Title: Protein content of human HEK293T cells co-expressing PspCas13b, a non-targeting crRNA and a BCR-ABL1 p190–eGFP reporter (1 to 540 of 3785)

PspCas13b is a CRISPR nuclease from Prevotella that cuts RNA rather than DNA. A CRISPR RNA (crRNA) guides it to a matching transcript, and target binding activates its HEPN nuclease domains. Human embryonic kidney HEK293T cells were transfected to express PspCas13b, a crRNA that matches no cellular or reporter sequence, and a BCR-ABL1 p190 fusion oncogene transcript that carries eGFP behind an internal ribosome entry site. This is the baseline condition for testing whether activated PspCas13b degrades anything besides its target.

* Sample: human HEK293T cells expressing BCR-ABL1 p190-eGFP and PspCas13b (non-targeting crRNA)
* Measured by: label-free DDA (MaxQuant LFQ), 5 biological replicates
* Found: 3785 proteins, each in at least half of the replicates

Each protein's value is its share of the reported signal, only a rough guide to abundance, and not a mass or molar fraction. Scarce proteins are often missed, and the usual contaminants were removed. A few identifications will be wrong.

H2AC14/H2AC12/H2AC7/… [Q99878]: 3.8%; H2BC12L/H2BC13/H2BC14/… [P57053]: 3.7%; H4C1 [P62805]: 2.9%; H3-3A/H3-4/H3-5 [P84243]: 2.1%; CSE1L [P55060]: 2%; ACTB/ACTG1 [P60709]: 1.9%; ACTC1/ACTG2/ACTA1/… [P68032]: 1.5%; EEF1A1/EEF1A1P5 [P68104]: 1.2%; RPS27A/UBC [P62979]: 0.99%; HSP90AB1 [P08238]: 0.88%; DPYSL5 [Q9BPU6]: 0.88%; H1-4/H1-3 [P10412]: 0.76%; GAPDH [P04406]: 0.74%; TUBA1B [P68363]: 0.73%; NPM1 [P06748]: 0.71%; TUBB4B [P68371]: 0.68%; ENO1 [P06733]: 0.63%; H2BC21/H2BC3/H2BC17/… [Q16778]: 0.63%; NUP205 [Q92621]: 0.63%; HNRNPA2B1 [P22626]: 0.55%.
LDHB [P07195]: 0.55%; PPIA [P62937]: 0.52%; HNRNPA1 [P09651]: 0.51%; TPI1 [P60174]: 0.5%; HSPA1B/HSPA1A [P0DMV9]: 0.48%; TUBB8 [Q3ZCM7]: 0.48%; ALDOA [P04075]: 0.47%; HSPD1 [P10809]: 0.46%; MIF [P14174]: 0.45%; TUBB2B [Q9BVA1]: 0.44%; LDHA [P00338]: 0.43%; HSPA8 [P11142]: 0.39%; YWHAE [P62258]: 0.38%; MDH2 [P40926]: 0.37%; EEF2 [P13639]: 0.33%; TUBB [P07437]: 0.33%; YWHAZ [P63104]: 0.32%; GSTP1 [P09211]: 0.31%; PRKDC [P78527]: 0.3%; PKM [P14618]: 0.3%.
PRDX1 [Q06830]: 0.28%; PFN1 [P07737]: 0.28%; RPL4 [P36578]: 0.28%; RPS7 [P62081]: 0.28%; C1QBP [Q07021]: 0.26%; HSP90AA1 [P07900]: 0.26%; HSPE1 [P61604]: 0.26%; SLC25A5 [P05141]: 0.25%; NME2 [P22392]: 0.25%; RAN [P62826]: 0.25%; COQ6 [Q9Y2Z9]: 0.25%; HNRNPH1 [P31943]: 0.25%; H3-7 [Q5TEC6]: 0.25%; RPS3A [P61247]: 0.25%; CKB [P12277]: 0.25%; NCL [P19338]: 0.24%; RPS13 [P62277]: 0.24%; RPSA/RPSA2 [P08865]: 0.23%; HNRNPU [Q00839]: 0.22%; PGK1 [P00558]: 0.22%.
HNRNPC [G3V4C1]: 0.22%; H2AZ2/H2AZ1 [Q71UI9]: 0.22%; EIF5A/EIF5AL1/EIF5A2 [P63241]: 0.21%; RPS2 [P15880]: 0.21%; EIF4A1 [P60842]: 0.2%; HNRNPK [P61978]: 0.2%; RANBP1 [P43487]: 0.2%; RPLP2 [P05387]: 0.2%; DYNC2H1 [Q8NCM8]: 0.19%; HNRNPA0 [Q13151]: 0.19%; CFL1 [P23528]: 0.19%; RPL10A [P62906]: 0.19%; TCAF1 [Q9Y4C2]: 0.18%; RPS20 [P60866]: 0.18%; RPS5 [P46782]: 0.18%; HNRNPD [Q14103]: 0.18%; RPS4X [P62701]: 0.17%; PTGES3 [Q15185]: 0.16%; SERBP1 [Q8NC51]: 0.16%; CALM3/CALM2/CALM1 [P0DP25]: 0.16%.
RPS12 [P25398]: 0.16%; VIM [P08670]: 0.16%; SOD1 [P00441]: 0.16%; PGAM1 [P18669]: 0.16%; TXN [P10599]: 0.16%; PRDX2 [P32119]: 0.15%; DDX39B [Q13838]: 0.15%; EEF1B2 [P24534]: 0.15%; EEF1G [P26641]: 0.15%; RPS28 [P62857]: 0.15%; HNRNPA3 [P51991]: 0.15%; PTBP1 [P26599]: 0.15%; RPS6 [P62753]: 0.15%; RPS16 [P62249]: 0.15%; SET [A0A0C4DFV9]: 0.14%; NAP1L1 [P55209]: 0.14%; IPO4 [Q8TEX9]: 0.14%; PHGDH [O43175]: 0.14%; RPL27 [P61353]: 0.14%; RPL17 [P18621]: 0.14%.
CCS [O14618]: 0.14%; CA2 [P00918]: 0.14%; RPS8 [P62241]: 0.14%; PEBP1 [P30086]: 0.14%; CCT2 [P78371]: 0.14%; HMGB1/HMGB1P1 [P09429]: 0.14%; RACK1 [P63244]: 0.14%; CCT4 [P50991]: 0.14%; KHDRBS1 [Q07666]: 0.14%; RPL5 [P46777]: 0.13%; RPL12 [P30050]: 0.13%; RPS3 [P23396]: 0.13%; RPL11 [P62913]: 0.13%; SNU13 [P55769]: 0.13%; RPL30 [P62888]: 0.13%; PHB2 [Q99623]: 0.13%; RPS14 [P62263]: 0.13%; RPL7 [P18124]: 0.13%; RPL24 [P83731]: 0.13%; RPS11 [P62280]: 0.13%.
RPS23 [P62266]: 0.13%; CALR [P27797]: 0.12%; RPL18 [Q07020]: 0.12%; ARID2 [Q68CP9]: 0.12%; RPL23A [P62750]: 0.12%; CYCS [P99999]: 0.12%; RPL23 [P62829]: 0.12%; GLO1 [Q04760]: 0.12%; DDX5 [P17844]: 0.12%; PCNA [P12004]: 0.12%; HSPA9 [P38646]: 0.12%; ATP5F1B [P06576]: 0.12%; PARP1 [P09874]: 0.11%; RPLP1 [P05386]: 0.11%; CCT3 [P49368]: 0.11%; NNT [Q13423]: 0.11%; RPLP0/RPLP0P6 [P05388]: 0.11%; HNRNPM [P52272]: 0.11%; HSPA5 [P11021]: 0.11%; RPL7A [P62424]: 0.11%.
RPS9 [P46781]: 0.11%; SRSF3 [P84103]: 0.11%; ARF1/ARF3 [P84077]: 0.11%; CANX [P27824]: 0.11%; CCT8 [P50990]: 0.11%; PRDX6 [P30041]: 0.11%; RPS25 [P62851]: 0.11%; MYL6 [P60660]: 0.11%; MOB4 [Q9Y3A3]: 0.11%; FUS [P35637]: 0.11%; RPL18A [Q02543]: 0.11%; PRDX3 [P30048]: 0.11%; RPS18 [P62269]: 0.11%; RPL13 [P26373]: 0.11%; ANP32A [P39687]: 0.11%; RPL27A [P46776]: 0.11%; ST13/ST13P5/ST13P4 [P50502]: 0.1%; SUMO2 [P61956]: 0.1%; NACA [Q13765]: 0.1%; ANXA5 [P08758]: 0.1%.
PA2G4 [Q9UQ80]: 0.1%; CCT6A [P40227]: 0.1%; RPL8 [P62917]: 0.1%; AHCY [P23526]: 0.1%; UBA1 [P22314]: 0.1%; RPL35 [P42766]: 0.1%; RPL14 [P50914]: 0.099%; RPS26/RPS26P11 [P62854]: 0.099%; IPO5 [O00410]: 0.098%; SFPQ [P23246]: 0.098%; CETN2 [P41208]: 0.098%; NONO [Q15233]: 0.097%; H2AX/H2AC1 [P16104]: 0.097%; VDAC1 [P21796]: 0.097%; RPS15A [P62244]: 0.095%; P4HB [P07237]: 0.095%; HNRNPR [O43390]: 0.094%; HNRNPL [P14866]: 0.094%; CCT5 [P48643]: 0.094%; RPL10 [P27635]: 0.094%.
MATR3 [P43243]: 0.094%; FAU [P62861]: 0.094%; HNRNPAB [Q99729]: 0.093%; UBE2L3 [P68036]: 0.093%; RPL6 [Q02878]: 0.093%; TKT [P29401]: 0.093%; SSB [P05455]: 0.092%; ATP5F1A [P25705]: 0.092%; RPS17 [P08708]: 0.092%; RPL31 [P62899]: 0.092%; CACYBP [Q9HB71]: 0.092%; RBMX [P38159]: 0.091%; YBX3 [P16989]: 0.091%; RPS19 [P39019]: 0.091%; PCBP2 [Q15366]: 0.09%; RPL38 [P63173]: 0.09%; RPL3 [P39023]: 0.089%; KPNB1 [Q14974]: 0.089%; RPL35A [P18077]: 0.089%; RAB1B/RAB1C [Q9H0U4]: 0.089%.
NSDHL [Q15738]: 0.088%; DPYSL2 [Q16555]: 0.087%; RPL22 [P35268]: 0.087%; PLS3 [P13797]: 0.087%; TPT1 [P13693]: 0.086%; GPI [P06744]: 0.086%; HELLS [Q9NRZ9]: 0.085%; RPL15 [P61313]: 0.084%; HSP90B1 [P14625]: 0.084%; RPL21 [P46778]: 0.084%; PABPC1 [P11940]: 0.084%; INTS7 [Q9NVH2]: 0.083%; FASN [P49327]: 0.083%; ILF2 [Q12905]: 0.083%; PAICS [P22234]: 0.082%; TAGLN2 [P37802]: 0.082%; YWHAQ [P27348]: 0.082%; KRI1 [Q8N9T8]: 0.081%; RPL13A [P40429]: 0.08%; GART [P22102]: 0.08%.
RBBP7 [Q16576]: 0.08%; SUPT16H [Q9Y5B9]: 0.08%; IMPDH2 [P12268]: 0.08%; SNRPE [P62304]: 0.079%; XRCC6 [P12956]: 0.079%; SYNCRIP [O60506]: 0.079%; RAB6A [P20340]: 0.079%; RPL26 [P61254]: 0.079%; ALDOC [P09972]: 0.078%; SNRPD1 [P62314]: 0.077%; PSMA2 [P25787]: 0.077%; ANP32B [Q92688]: 0.077%; PTMA [P06454]: 0.076%; NAA10 [P41227]: 0.075%; RPS24 [P62847]: 0.075%; RPS10 [A0A1W2PQS6]: 0.075%; HSPA4 [P34932]: 0.074%; TUBA1C [Q9BQE3]: 0.074%; EEA1 [Q15075]: 0.074%; TCP1 [P17987]: 0.074%.
CCT7 [Q99832]: 0.074%; RPL9 [P32969]: 0.073%; FOCAD [Q5VW36]: 0.073%; PARK7 [Q99497]: 0.072%; A0A1V0D974: 0.072%; STIP1 [P31948]: 0.072%; UCHL1 [P09936]: 0.071%; RBBP4 [Q09028]: 0.071%; RPS21 [P63220]: 0.071%; RPL36 [Q9Y3U8]: 0.071%; VDAC2 [P45880]: 0.07%; YBX1 [P67809]: 0.07%; RPL34 [P49207]: 0.07%; U2AF2 [P26368]: 0.069%; MYL12A/MYL12B/MYL9 [P19105]: 0.068%; CSTB [P04080]: 0.068%; PRDX4 [Q13162]: 0.068%; SRSF1 [Q07955]: 0.068%; SNRPD3 [P62318]: 0.068%; PSMA6 [P60900]: 0.067%.
STMN1 [P16949]: 0.067%; PDIA3 [P30101]: 0.067%; RPS27 [P42677]: 0.067%; DHX9 [Q08211]: 0.067%; PCBP1 [Q15365]: 0.066%; SRSF2 [Q01130]: 0.066%; BSG [P35613]: 0.066%; LRRC59 [Q96AG4]: 0.065%; PPIB [P23284]: 0.065%; HNRNPDL [O14979]: 0.065%; BOLA2 [Q9H3K6]: 0.065%; PPA1 [Q15181]: 0.065%; RPL29 [P47914]: 0.065%; HNRNPH3 [P31942]: 0.065%; SNRPD2 [P62316]: 0.064%; TTN [Q8WZ42]: 0.064%; RPL26L1 [Q9UNX3]: 0.064%; XRCC5 [P13010]: 0.064%; SLC25A6 [P12236]: 0.064%; GSTO1 [P78417]: 0.063%.
PHB1 [P35232]: 0.063%; SSBP1 [Q04837]: 0.063%; SNRPG/SNRPGP15 [P62308]: 0.063%; VAC14 [Q08AM6]: 0.063%; CLTC [Q00610]: 0.063%; XPO1 [O14980]: 0.062%; DDX21 [Q9NR30]: 0.062%; NUP93 [Q8N1F7]: 0.062%; PSAT1 [Q9Y617]: 0.062%; MYH9 [P35579]: 0.062%; GANAB [Q14697]: 0.062%; RPL19 [P84098]: 0.061%; PDIA6 [Q15084]: 0.061%; ATP5PD [O75947]: 0.061%; MTHFD1 [P11586]: 0.06%; PPP2R1A [P30153]: 0.06%; TUBB6 [Q9BUF5]: 0.06%; HPRT1 [P00492]: 0.059%; AK2 [P54819]: 0.059%; PRPS1 [P60891]: 0.059%.
BTF3 [P20290]: 0.058%; ARHGDIA [P52565]: 0.058%; SRSF7 [Q16629]: 0.058%; ALYREF [Q86V81]: 0.058%; RUVBL1 [Q9Y265]: 0.058%; RPL36AL/RPL36A [Q969Q0]: 0.057%; TUFM [P49411]: 0.057%; TBCA [O75347]: 0.057%; CS [O75390]: 0.056%; TMPO [P42166]: 0.056%; EEF1D [P29692]: 0.056%; RBM3 [P98179]: 0.056%; YWHAB [P31946]: 0.055%; SHMT2 [P34897]: 0.055%; AKR1B1 [P15121]: 0.055%; TUBA1A/TUBA3D/TUBA3C/… [Q71U36]: 0.055%; PSMA5 [P28066]: 0.055%; DDX3X [O00571]: 0.055%; NUTF2 [P61970]: 0.054%; MIPEP [Q99797]: 0.054%.
ACLY [P53396]: 0.054%; TPM3 [A0A087WWU8]: 0.054%; SRP9 [P49458]: 0.054%; SUB1 [P53999]: 0.054%; PDIA4 [P13667]: 0.053%; ALDH1L1 [O75891]: 0.053%; PGRMC1 [O00264]: 0.053%; MACROH2A1 [O75367]: 0.053%; EXOC5 [O00471]: 0.052%; RPS29 [P62273]: 0.052%; RPL32 [P62910]: 0.052%; AP2A1 [O95782]: 0.052%; MSN [P26038]: 0.051%; CKMT1A [P12532]: 0.051%; CHORDC1 [Q9UHD1]: 0.051%; PPP1CA [P62136]: 0.051%; YWHAH [Q04917]: 0.051%; RPS15 [P62841]: 0.05%; HINT1 [P49773]: 0.05%; SRSF6 [Q13247]: 0.05%.
CDC5L [Q99459]: 0.05%; NUDT12 [Q9BQG2]: 0.049%; NPEPPS [P55786]: 0.049%; NASP [P49321]: 0.049%; ILF3 [Q12906]: 0.048%; SNRPB/SNRPN [P14678]: 0.048%; COX4I1 [P13073]: 0.048%; GOT2 [P00505]: 0.048%; PRPF8 [Q6P2Q9]: 0.048%; ERH [P84090]: 0.048%; VCP [P55072]: 0.048%; FKBP4 [Q02790]: 0.047%; FBL [P22087]: 0.047%; SLC25A3 [Q00325]: 0.047%; RPL37A [P61513]: 0.047%; STRAP [Q9Y3F4]: 0.047%; SAFB2 [Q14151]: 0.046%; ACTN4 [O43707]: 0.046%; TASOR2 [Q5VWN6]: 0.046%; PRKCSH [P14314]: 0.046%.
PRPF19 [Q9UMS4]: 0.046%; MDH1 [P40925]: 0.046%; CBS [P35520]: 0.045%; TRIM28 [Q13263]: 0.045%; PDCD5 [O14737]: 0.045%; BANF1 [O75531]: 0.045%; EIF1 [P41567]: 0.045%; RTCB [Q9Y3I0]: 0.045%; SF3B1 [O75533]: 0.044%; CYRIB [Q9NUQ9]: 0.044%; PSMA7 [O14818]: 0.044%; RGS10 [O43665]: 0.044%; DDX17 [Q92841]: 0.044%; DYNLL1 [P63167]: 0.044%; UBE2D3 [P61077]: 0.043%; PSMD13 [Q9UNM6]: 0.043%; KHSRP [Q92945]: 0.043%; RPL28 [P46779]: 0.043%; HMGB2 [P26583]: 0.043%; VDAC3 [Q9Y277]: 0.043%.
CYFIP1 [Q7L576]: 0.043%; PGD [P52209]: 0.043%; MAGOH/MAGOHB [P61326]: 0.043%; DIABLO [Q9NR28]: 0.043%; TALDO1 [P37837]: 0.043%; ANP32E [Q9BTT0]: 0.043%; YWHAG [P61981]: 0.043%; CBX3 [Q13185]: 0.042%; GDI2 [P50395]: 0.042%; SH3GL1 [Q99961]: 0.042%; EIF3I [Q13347]: 0.042%; PSMA1 [P25786]: 0.042%; MRPL39 [Q9NYK5]: 0.042%; EPRS1 [P07814]: 0.042%; CDK1 [P06493]: 0.042%; CNBP [P62633]: 0.041%; RPN2 [P04844]: 0.041%; EIF3A [Q14152]: 0.041%; ATIC [P31939]: 0.041%; XAB2 [Q9HCS7]: 0.041%.
FEN1 [P39748]: 0.041%; RCC1 [P18754]: 0.041%; ECHS1 [P30084]: 0.041%; CTNNBL1 [Q8WYA6]: 0.041%; APRT [P07741]: 0.04%; AKR1A1 [P14550]: 0.04%; RARS1 [P54136]: 0.04%; HMGB3 [O15347]: 0.04%; DARS1 [P14868]: 0.04%; APEX1 [P27695]: 0.04%; EIF4H [Q15056]: 0.04%; ISYNA1 [Q9NPH2]: 0.04%; FKBP1A [P62942]: 0.039%; SND1 [Q7KZF4]: 0.039%; RPA2 [P15927]: 0.039%; HSD17B10 [Q99714]: 0.039%; EIF3E [P60228]: 0.039%; OLA1 [Q9NTK5]: 0.039%; RPA3 [P35244]: 0.039%; HACD3 [Q9P035]: 0.039%.
ACAT1 [P24752]: 0.039%; SNRPF [P62306]: 0.038%; PSMB6 [P28072]: 0.038%; UBE2N [P61088]: 0.038%; HARS1 [P12081]: 0.038%; SNRPC [P09234]: 0.038%; KPNA2 [P52292]: 0.038%; DDT/DDTL [P30046]: 0.038%; CLIC1 [O00299]: 0.037%; TRAP1 [Q12931]: 0.037%; GPD2 [P43304]: 0.037%; FTL [P02792]: 0.037%; MTHFD1L [Q6UB35]: 0.037%; SNRPA [P09012]: 0.037%; SALL2 [Q9Y467]: 0.037%; PRMT1 [Q99873]: 0.037%; PIN4 [Q9Y237]: 0.037%; PCMT1 [P22061]: 0.037%; MT-CO2 [P00403]: 0.037%; RSL1D1 [O76021]: 0.036%.
ATP2B1 [P20020]: 0.036%; UQCRC2 [P22695]: 0.036%; EIF3B [P55884]: 0.036%; ETFA [P13804]: 0.036%; RER1 [O15258]: 0.036%; HADHA [P40939]: 0.036%; PSME3IP1 [Q9GZU8]: 0.036%; HSPH1 [Q92598]: 0.036%; WARS1 [P23381]: 0.036%; GLRX3 [O76003]: 0.035%; DNMT1 [P26358]: 0.035%; MAT2A [P31153]: 0.035%; ABL1 [P00519]: 0.035%; TRA2B [P62995]: 0.035%; TXNDC5 [Q8NBS9]: 0.035%; LMNB1 [P20700]: 0.035%; SARS1 [P49591]: 0.035%; MRPL37 [Q9BZE1]: 0.035%; MYBBP1A [Q9BQG0]: 0.035%; PSMA4 [P25789]: 0.035%.
LRPPRC [P42704]: 0.035%; YARS1 [P54577]: 0.035%; AHSA1 [O95433]: 0.034%; DDX1 [Q92499]: 0.034%; G3BP1 [Q13283]: 0.034%; CDKN2A/CDKN2B [P42771]: 0.034%; CAND1 [Q86VP6]: 0.034%; SSRP1 [Q08945]: 0.034%; SNRNP70 [P08621]: 0.034%; RUVBL2 [Q9Y230]: 0.034%; PSMB1 [P20618]: 0.034%; RPL22L1 [Q6P5R6]: 0.034%; IGF2BP1 [Q9NZI8]: 0.034%; SLC16A1 [P53985]: 0.034%; PSMD11 [O00231]: 0.033%; CYB5B [O43169]: 0.033%; U2AF1 [Q01081]: 0.033%; SLC1A5 [Q15758]: 0.033%; DDX27 [Q96GQ7]: 0.033%; NUMA1 [Q14980]: 0.033%.
TARS1 [P26639]: 0.033%; RCC2 [Q9P258]: 0.033%; DHX15 [O43143]: 0.033%; EIF3C/EIF3CL [Q99613]: 0.033%; STOML2 [Q9UJZ1]: 0.033%; MTPN [P58546]: 0.033%; UQCRC1 [P31930]: 0.032%; CBR1 [P16152]: 0.032%; NUBP2 [Q9Y5Y2]: 0.032%; CDC37 [Q16543]: 0.032%; MCM4 [P33991]: 0.032%; ALDH5A1 [P51649]: 0.032%; FKBP3 [Q00688]: 0.032%; EIF4A3 [P38919]: 0.032%; SERPINH1 [P50454]: 0.032%; ALDH18A1 [P54886]: 0.032%; ACTR1A [P61163]: 0.032%; ADSL [P30566]: 0.032%; ELAVL1 [Q15717]: 0.032%; PAFAH1B2 [P68402]: 0.032%.
RBM8A [Q9Y5S9]: 0.032%; PNP [P00491]: 0.032%; PSMC5 [P62195]: 0.031%; HNRNPF [P52597]: 0.031%; ELMOD2 [Q8IZ81]: 0.031%; ADH5 [P11766]: 0.031%; EIF1AX/EIF1AY [P47813]: 0.031%; MTHFD2 [P13995]: 0.031%; COX5A [P20674]: 0.031%; RTRAF [Q9Y224]: 0.031%; SNRNP200 [O75643]: 0.031%; KNTC1 [P50748]: 0.031%; SSR4 [P51571]: 0.031%; EIF3D [O15371]: 0.031%; EIF3K [Q9UBQ5]: 0.031%; DDX12P [Q92771]: 0.031%; DBI [P07108]: 0.031%; PDHA1 [P08559]: 0.03%; LUC7L2 [Q9Y383]: 0.03%; RHOA [P61586]: 0.03%.
SLC3A2 [P08195]: 0.03%; ABCF2 [Q9UG63]: 0.03%; GLUD1/GLUD2 [P00367]: 0.03%; EIF3G [O75821]: 0.03%; UBE2I [P63279]: 0.03%; HSPB1 [P04792]: 0.03%; DRG1 [Q9Y295]: 0.03%; DDX6 [P26196]: 0.03%; GMPS [P49915]: 0.03%; DUT [P33316]: 0.03%; HMGN2/HMGN3 [P05204]: 0.03%; PELP1 [Q8IZL8]: 0.029%; NUDC [Q9Y266]: 0.029%; RPN1 [P04843]: 0.029%; ATP1A1 [P05023]: 0.029%; ASNS [P08243]: 0.029%; FDPS [P14324]: 0.029%; NANS [Q9NR45]: 0.029%; MARS1 [P56192]: 0.029%; UBE2V1 [Q13404]: 0.029%.

The most abundant proteins are what proliferating cultured cells typically contain: core histones, cytoplasmic actin, elongation factors, glycolytic enzymes, tubulins and heat-shock chaperones. Exportin-2 (CSE1L) and the neuronal-type DPYSL5 rank unusually high, which fits the partly neuronal character of HEK293 cells. The 'alpha cardiac muscle actin' entry most likely reflects peptides shared with the cytoplasmic actins, not muscle actin itself.